**Hordeum vulgare A0A287KHS9 – Uncharacterized protein**

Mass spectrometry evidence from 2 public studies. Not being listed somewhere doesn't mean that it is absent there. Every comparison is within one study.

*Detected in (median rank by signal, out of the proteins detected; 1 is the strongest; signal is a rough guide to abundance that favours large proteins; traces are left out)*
- root [#1100 of 1900 (1 study)]
- shoot [#1100 of 1800 (1 study)]
- root tip [#2000 of 3900 (1 study)]